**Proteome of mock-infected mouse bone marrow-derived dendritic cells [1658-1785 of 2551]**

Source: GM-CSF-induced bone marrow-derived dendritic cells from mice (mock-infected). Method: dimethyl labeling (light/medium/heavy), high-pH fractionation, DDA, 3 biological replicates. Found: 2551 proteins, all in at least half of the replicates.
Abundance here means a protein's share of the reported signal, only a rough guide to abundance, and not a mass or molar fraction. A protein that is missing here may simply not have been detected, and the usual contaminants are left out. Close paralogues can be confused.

{"rank": 1658, "gene": "Smarca4", "description": "SWI/SNF-related matrix-associated actin-dependent regulator of chromatin subfamily A member 4", "abundance (ppm)": 21, "detected_in": "3/3"}
{"rank": 1659, "gene": "Mccc2", "description": "Methylcrotonoyl-CoA carboxylase beta chain, mitochondrial", "abundance (ppm)": 21, "detected_in": "3/3"}
{"rank": 1660, "gene": "Sh3kbp1", "description": "SH3 domain-containing kinase-binding protein 1", "abundance (ppm)": 21, "detected_in": "3/3"}
{"rank": 1661, "gene": "Abi1", "description": "Abl interactor 1", "abundance (ppm)": 21, "detected_in": "3/3"}
{"rank": 1662, "gene": "Ppp1cc", "description": "Serine/threonine-protein phosphatase PP1-gamma catalytic subunit", "abundance (ppm)": 20, "detected_in": "3/3"}
{"rank": 1663, "gene": "Cbr4", "description": "3-oxoacyl-[acyl-carrier-protein] reductase", "abundance (ppm)": 20, "detected_in": "3/3"}
{"rank": 1664, "gene": "Srm", "description": "Spermidine synthase", "abundance (ppm)": 20, "detected_in": "3/3"}
{"rank": 1665, "gene": "Dnajc11", "description": "DnaJ homolog subfamily C member 11", "abundance (ppm)": 20, "detected_in": "3/3"}
{"rank": 1666, "gene": "Smap2", "description": "Stromal membrane-associated protein 2", "abundance (ppm)": 20, "detected_in": "3/3"}
{"rank": 1667, "gene": "Gmppa", "description": "Mannose-1-phosphate guanylyltransferase regulatory subunit alpha", "abundance (ppm)": 20, "detected_in": "3/3"}
{"rank": 1668, "gene": "Ddx46", "description": "Probable ATP-dependent RNA helicase DDX46", "abundance (ppm)": 20, "detected_in": "3/3"}
{"rank": 1669, "gene": "Ppm1g", "description": "Protein phosphatase 1G", "abundance (ppm)": 20, "detected_in": "3/3"}
{"rank": 1670, "gene": "Dap3", "description": "Small ribosomal subunit protein mS29", "abundance (ppm)": 20, "detected_in": "3/3"}
{"rank": 1671, "gene": "Cln5", "description": "Bis(monoacylglycero)phosphate synthase CLN5", "abundance (ppm)": 20, "detected_in": "3/3"}
{"rank": 1672, "gene": "Abcc1", "description": "Multidrug resistance-associated protein 1", "abundance (ppm)": 20, "detected_in": "3/3"}
{"rank": 1673, "gene": "Gmppb", "description": "Mannose-1-phosphate guanylyltransferase catalytic subunit beta", "abundance (ppm)": 20, "detected_in": "3/3"}
{"rank": 1674, "gene": "Cept1", "description": "Choline/ethanolaminephosphotransferase 1", "abundance (ppm)": 20, "detected_in": "3/3"}
{"rank": 1675, "gene": "Eif4g2", "description": "Eukaryotic translation initiation factor 4 gamma 2", "abundance (ppm)": 20, "detected_in": "3/3"}
{"rank": 1676, "gene": "Ptprj", "description": "Receptor-type tyrosine-protein phosphatase eta", "abundance (ppm)": 20, "detected_in": "3/3"}
{"rank": 1677, "gene": "Unc93b1", "description": "Protein unc-93 homolog B1", "abundance (ppm)": 20, "detected_in": "2/3"}
{"rank": 1678, "gene": "Rps27", "description": "Small ribosomal subunit protein eS27", "abundance (ppm)": 20, "detected_in": "3/3"}
{"rank": 1679, "gene": "Rab4b", "description": "Ras-related protein Rab-4B", "abundance (ppm)": 20, "detected_in": "3/3"}
{"rank": 1680, "gene": "Pik3c3", "description": "Phosphatidylinositol 3-kinase catalytic subunit type 3", "abundance (ppm)": 20, "detected_in": "2/3"}
{"rank": 1681, "gene": "Cmpk2", "description": "UMP-CMP kinase 2, mitochondrial", "abundance (ppm)": 20, "detected_in": "3/3"}
{"rank": 1682, "gene": "Vps36", "description": "Vacuolar protein-sorting-associated protein 36", "abundance (ppm)": 20, "detected_in": "3/3"}
{"rank": 1683, "gene": "Pgm2", "description": "Phosphopentomutase", "abundance (ppm)": 20, "detected_in": "3/3"}
{"rank": 1684, "gene": "Brk1", "description": "Protein BRICK1", "abundance (ppm)": 19, "detected_in": "3/3"}
{"rank": 1685, "gene": "Impdh2", "description": "Inosine-5'-monophosphate dehydrogenase 2", "abundance (ppm)": 19, "detected_in": "3/3"}
{"rank": 1686, "gene": "Mrps23", "description": "Small ribosomal subunit protein mS23", "abundance (ppm)": 19, "detected_in": "3/3"}
{"rank": 1687, "gene": "Mtap", "description": "S-methyl-5'-thioadenosine phosphorylase", "abundance (ppm)": 19, "detected_in": "3/3"}
{"rank": 1688, "gene": "Tfam", "description": "Transcription factor A, mitochondrial", "abundance (ppm)": 19, "detected_in": "3/3"}
{"rank": 1689, "gene": "Ppp3ca", "description": "Protein phosphatase 3 catalytic subunit alpha", "abundance (ppm)": 19, "detected_in": "3/3"}
{"rank": 1690, "gene": "Trappc11", "description": "Trafficking protein particle complex subunit 11", "abundance (ppm)": 19, "detected_in": "3/3"}
{"rank": 1691, "gene": "Ddhd1", "description": "Phospholipase DDHD1", "abundance (ppm)": 19, "detected_in": "3/3"}
{"rank": 1692, "gene": "Stxbp3", "description": "Syntaxin-binding protein 3", "abundance (ppm)": 19, "detected_in": "3/3"}
{"rank": 1693, "gene": "Chd4", "description": "Chromodomain-helicase-DNA-binding protein 4", "abundance (ppm)": 19, "detected_in": "3/3"}
{"rank": 1694, "gene": "Trip12", "description": "E3 ubiquitin-protein ligase TRIP12", "abundance (ppm)": 19, "detected_in": "3/3"}
{"rank": 1695, "gene": "Mia3", "description": "Transport and Golgi organization protein 1 homolog", "abundance (ppm)": 19, "detected_in": "3/3"}
{"rank": 1696, "gene": "Comtd1", "description": "Catechol O-methyltransferase domain-containing protein 1", "abundance (ppm)": 19, "detected_in": "3/3"}
{"rank": 1697, "gene": "Tomm5", "description": "Mitochondrial import receptor subunit TOM5 homolog", "abundance (ppm)": 19, "detected_in": "3/3"}
{"rank": 1698, "gene": "U2af2", "description": "Splicing factor U2AF 65 kDa subunit", "abundance (ppm)": 19, "detected_in": "3/3"}
{"rank": 1699, "gene": "Tgfb1", "description": "Transforming growth factor beta-1 proprotein", "abundance (ppm)": 19, "detected_in": "3/3"}
{"rank": 1700, "gene": "Vps4b", "description": "Vacuolar protein sorting-associated protein 4B", "abundance (ppm)": 19, "detected_in": "3/3"}
{"rank": 1701, "gene": "Swap70", "description": "Switch-associated protein 70", "abundance (ppm)": 19, "detected_in": "3/3"}
{"rank": 1702, "gene": "Mrpl40", "description": "Large ribosomal subunit protein mL40", "abundance (ppm)": 19, "detected_in": "3/3"}
{"rank": 1703, "gene": "Magt1", "description": "Dolichyl-diphosphooligosaccharide--protein glycosyltransferase subunit MAGT1", "abundance (ppm)": 19, "detected_in": "3/3"}
{"rank": 1704, "gene": "Nsun2", "description": "RNA cytosine C(5)-methyltransferase NSUN2", "abundance (ppm)": 19, "detected_in": "3/3"}
{"rank": 1705, "gene": "Rbbp5", "description": "Retinoblastoma-binding protein 5", "abundance (ppm)": 19, "detected_in": "3/3"}
{"rank": 1706, "gene": "Ccdc93", "description": "Coiled-coil domain-containing protein 93", "abundance (ppm)": 19, "detected_in": "3/3"}
{"rank": 1707, "gene": "Slk", "description": "STE20-like serine/threonine-protein kinase", "abundance (ppm)": 19, "detected_in": "3/3"}
{"rank": 1708, "gene": "Mecr", "description": "Enoyl-[acyl-carrier-protein] reductase, mitochondrial", "abundance (ppm)": 19, "detected_in": "3/3"}
{"rank": 1709, "gene": "Tor1b", "description": "Torsin-1B", "abundance (ppm)": 19, "detected_in": "3/3"}
{"rank": 1710, "gene": "Nolc1", "description": "Nucleolar and coiled-body phosphoprotein 1", "abundance (ppm)": 19, "detected_in": "3/3"}
{"rank": 1711, "gene": "Slc30a7", "description": "Zinc transporter 7", "abundance (ppm)": 19, "detected_in": "3/3"}
{"rank": 1712, "gene": "Bst2", "description": "Bone marrow stromal antigen 2", "abundance (ppm)": 19, "detected_in": "3/3"}
{"rank": 1713, "gene": "Osbpl9", "description": "Oxysterol-binding protein-related protein 9", "abundance (ppm)": 19, "detected_in": "3/3"}
{"rank": 1714, "gene": "Ndufb3", "description": "NADH dehydrogenase [ubiquinone] 1 beta subcomplex subunit 3", "abundance (ppm)": 19, "detected_in": "3/3"}
{"rank": 1715, "gene": "Dnaja2", "description": "DnaJ homolog subfamily A member 2", "abundance (ppm)": 19, "detected_in": "3/3"}
{"rank": 1716, "gene": "Dynll1", "description": "Dynein light chain 1, cytoplasmic", "abundance (ppm)": 19, "detected_in": "3/3"}
{"rank": 1717, "gene": "Tomm22", "description": "Mitochondrial import receptor subunit TOM22 homolog", "abundance (ppm)": 19, "detected_in": "3/3"}
{"rank": 1718, "gene": "Gltp", "description": "Glycolipid transfer protein", "abundance (ppm)": 18, "detected_in": "3/3"}
{"rank": 1719, "gene": "Hnrnph2", "description": "Heterogeneous nuclear ribonucleoprotein H2", "abundance (ppm)": 18, "detected_in": "3/3"}
{"rank": 1720, "gene": "Tst", "description": "Thiosulfate sulfurtransferase", "abundance (ppm)": 18, "detected_in": "3/3"}
{"rank": 1721, "gene": "Lsm4", "description": "U6 snRNA-associated Sm-like protein LSm4", "abundance (ppm)": 18, "detected_in": "3/3"}
{"rank": 1722, "gene": "Ampd2", "description": "AMP deaminase 2", "abundance (ppm)": 18, "detected_in": "3/3"}
{"rank": 1723, "gene": "H2-DMa", "description": "Class II histocompatibility antigen, M alpha chain", "abundance (ppm)": 18, "detected_in": "3/3"}
{"rank": 1724, "gene": "Lbr", "description": "Delta(14)-sterol reductase LBR", "abundance (ppm)": 18, "detected_in": "3/3"}
{"rank": 1725, "gene": "Rbms1", "description": "RNA-binding motif, single-stranded-interacting protein 1", "abundance (ppm)": 18, "detected_in": "3/3"}
{"rank": 1726, "gene": "Nedd8", "description": "Ubiquitin-like protein NEDD8", "abundance (ppm)": 18, "detected_in": "2/3"}
{"rank": 1727, "gene": "Mrps11", "description": "Small ribosomal subunit protein uS11m", "abundance (ppm)": 18, "detected_in": "3/3"}
{"rank": 1728, "gene": "Gmpr2", "description": "GMP reductase 2", "abundance (ppm)": 18, "detected_in": "3/3"}
{"rank": 1729, "gene": "Ppa2", "description": "Inorganic pyrophosphatase 2, mitochondrial", "abundance (ppm)": 18, "detected_in": "3/3"}
{"rank": 1730, "gene": "Srsf2", "description": "Serine/arginine-rich splicing factor 2", "abundance (ppm)": 18, "detected_in": "3/3"}
{"rank": 1731, "gene": "Efr3a", "description": "Protein EFR3 homolog A", "abundance (ppm)": 18, "detected_in": "3/3"}
{"rank": 1732, "gene": "Arf6", "description": "ADP-ribosylation factor 6", "abundance (ppm)": 18, "detected_in": "3/3"}
{"rank": 1733, "gene": "Rap1a", "description": "Ras-related protein Rap-1A", "abundance (ppm)": 18, "detected_in": "3/3"}
{"rank": 1734, "gene": "Akt1", "description": "RAC-alpha serine/threonine-protein kinase", "abundance (ppm)": 18, "detected_in": "3/3"}
{"rank": 1735, "gene": "Galm", "description": "Galactose mutarotase", "abundance (ppm)": 18, "detected_in": "2/3"}
{"rank": 1736, "gene": "Synj1", "description": "Synaptojanin-1", "abundance (ppm)": 18, "detected_in": "3/3"}
{"rank": 1737, "gene": "Mrpl23", "description": "Large ribosomal subunit protein uL23m", "abundance (ppm)": 18, "detected_in": "3/3"}
{"rank": 1738, "gene": "Nfu1", "description": "NFU1 iron-sulfur cluster scaffold homolog, mitochondrial", "abundance (ppm)": 18, "detected_in": "3/3"}
{"rank": 1739, "gene": "Washc5", "description": "WASH complex subunit 5", "abundance (ppm)": 18, "detected_in": "3/3"}
{"rank": 1740, "gene": "Msra", "description": "Mitochondrial peptide methionine sulfoxide reductase", "abundance (ppm)": 18, "detected_in": "3/3"}
{"rank": 1741, "gene": "Uchl3/Uchl4", "description": "Ubiquitin carboxyl-terminal hydrolase isozyme L3", "abundance (ppm)": 18, "detected_in": "3/3"}
{"rank": 1742, "gene": "Cebpb", "description": "CCAAT/enhancer-binding protein beta", "abundance (ppm)": 18, "detected_in": "3/3"}
{"rank": 1743, "gene": "Mrpl41", "description": "Large ribosomal subunit protein mL41", "abundance (ppm)": 18, "detected_in": "3/3"}
{"rank": 1744, "gene": "Dnm3", "description": "Dynamin-3", "abundance (ppm)": 18, "detected_in": "3/3"}
{"rank": 1745, "gene": "Aga", "description": "N(4)-(beta-N-acetylglucosaminyl)-L-asparaginase", "abundance (ppm)": 18, "detected_in": "3/3"}
{"rank": 1746, "gene": "Lmf1", "description": "Lipase maturation factor 1", "abundance (ppm)": 18, "detected_in": "3/3"}
{"rank": 1747, "gene": "Washc4", "description": "WASH complex subunit 4", "abundance (ppm)": 17, "detected_in": "3/3"}
{"rank": 1748, "gene": "Tcerg1", "description": "Transcription elongation regulator 1", "abundance (ppm)": 17, "detected_in": "3/3"}
{"rank": 1749, "gene": "Etf1", "description": "Eukaryotic peptide chain release factor subunit 1", "abundance (ppm)": 17, "detected_in": "3/3"}
{"rank": 1750, "gene": "Hsph1", "description": "Heat shock protein 105 kDa", "abundance (ppm)": 17, "detected_in": "3/3"}
{"rank": 1751, "gene": "Ccdc88b", "description": "Coiled-coil domain-containing protein 88B", "abundance (ppm)": 17, "detected_in": "3/3"}
{"rank": 1752, "gene": "Adam17", "description": "Disintegrin and metalloproteinase domain-containing protein 17", "abundance (ppm)": 17, "detected_in": "3/3"}
{"rank": 1753, "gene": "Cbfb", "description": "Core-binding factor subunit beta", "abundance (ppm)": 17, "detected_in": "3/3"}
{"rank": 1754, "gene": "Coa6", "description": "Cytochrome c oxidase assembly factor 6 homolog", "abundance (ppm)": 17, "detected_in": "2/3"}
{"rank": 1755, "gene": "Magoh/Magohb", "description": "Protein mago nashi homolog", "abundance (ppm)": 17, "detected_in": "3/3"}
{"rank": 1756, "gene": "Psmd8", "description": "26S proteasome non-ATPase regulatory subunit 8", "abundance (ppm)": 17, "detected_in": "3/3"}
{"rank": 1757, "gene": "Naa50", "description": "N-alpha-acetyltransferase 50", "abundance (ppm)": 17, "detected_in": "3/3"}
{"rank": 1758, "gene": "Fxr2", "description": "RNA-binding protein FXR2", "abundance (ppm)": 17, "detected_in": "3/3"}
{"rank": 1759, "gene": "Ranbp3", "description": "Ran-binding protein 3", "abundance (ppm)": 17, "detected_in": "3/3"}
{"rank": 1760, "gene": "Tbc1d13", "description": "TBC1 domain family member 13", "abundance (ppm)": 17, "detected_in": "3/3"}
{"rank": 1761, "gene": "Mrpl46", "description": "Large ribosomal subunit protein mL46", "abundance (ppm)": 17, "detected_in": "3/3"}
{"rank": 1762, "gene": "Plxnd1", "description": "Plexin-D1", "abundance (ppm)": 17, "detected_in": "3/3"}
{"rank": 1763, "gene": "Gdpd1", "description": "Lysophospholipase D GDPD1", "abundance (ppm)": 17, "detected_in": "3/3"}
{"rank": 1764, "gene": "Ndufs8", "description": "NADH dehydrogenase [ubiquinone] iron-sulfur protein 8, mitochondrial", "abundance (ppm)": 17, "detected_in": "3/3"}
{"rank": 1765, "gene": "Slc27a4", "description": "Long-chain fatty acid transport protein 4", "abundance (ppm)": 17, "detected_in": "3/3"}
{"rank": 1766, "gene": "Gcn1", "description": "Stalled ribosome sensor GCN1", "abundance (ppm)": 17, "detected_in": "3/3"}
{"rank": 1767, "gene": "Idi1", "description": "Isopentenyl-diphosphate Delta-isomerase 1", "abundance (ppm)": 17, "detected_in": "3/3"}
{"rank": 1768, "gene": "Rab5b", "description": "Ras-related protein Rab-5B", "abundance (ppm)": 17, "detected_in": "3/3"}
{"rank": 1769, "gene": "Mrpl1", "description": "Large ribosomal subunit protein uL1m", "abundance (ppm)": 17, "detected_in": "3/3"}
{"rank": 1770, "gene": "Kcnab2", "description": "Voltage-gated potassium channel subunit beta-2", "abundance (ppm)": 17, "detected_in": "3/3"}
{"rank": 1771, "gene": "Tor1a", "description": "Torsin-1A", "abundance (ppm)": 17, "detected_in": "3/3"}
{"rank": 1772, "gene": "Rbm8a", "description": "RNA-binding protein 8A", "abundance (ppm)": 17, "detected_in": "3/3"}
{"rank": 1773, "gene": "Hars2", "description": "Histidine--tRNA ligase, mitochondrial", "abundance (ppm)": 17, "detected_in": "3/3"}
{"rank": 1774, "gene": "Galk1", "description": "Galactokinase", "abundance (ppm)": 17, "detected_in": "3/3"}
{"rank": 1775, "gene": "Ptk2b", "description": "Protein-tyrosine kinase 2-beta", "abundance (ppm)": 17, "detected_in": "3/3"}
{"rank": 1776, "gene": "Ndufs4", "description": "NADH dehydrogenase [ubiquinone] iron-sulfur protein 4, mitochondrial", "abundance (ppm)": 17, "detected_in": "3/3"}
{"rank": 1777, "gene": "Nap1l4", "description": "Nucleosome assembly protein 1-like 4", "abundance (ppm)": 17, "detected_in": "3/3"}
{"rank": 1778, "gene": "Fkbp3", "description": "Peptidyl-prolyl cis-trans isomerase FKBP3", "abundance (ppm)": 17, "detected_in": "3/3"}
{"rank": 1779, "gene": "Rasa3", "description": "Ras GTPase-activating protein 3", "abundance (ppm)": 17, "detected_in": "3/3"}
{"rank": 1780, "gene": "Eif3m", "description": "Eukaryotic translation initiation factor 3 subunit M", "abundance (ppm)": 17, "detected_in": "3/3"}
{"rank": 1781, "gene": "Atxn2l", "description": "Ataxin-2-like protein", "abundance (ppm)": 16, "detected_in": "3/3"}
{"rank": 1782, "gene": "Impa2", "description": "Inositol monophosphatase 2", "abundance (ppm)": 16, "detected_in": "3/3"}
{"rank": 1783, "gene": "Gde1", "description": "Glycerophosphodiester phosphodiesterase 1", "abundance (ppm)": 16, "detected_in": "3/3"}
{"rank": 1784, "gene": "Tpm1", "description": "Tropomyosin alpha-1 chain", "abundance (ppm)": 16, "detected_in": "3/3"}
{"rank": 1785, "gene": "Hnrnpdl", "description": "Heterogeneous nuclear ribonucleoprotein D-like", "abundance (ppm)": 16, "detected_in": "3/3"}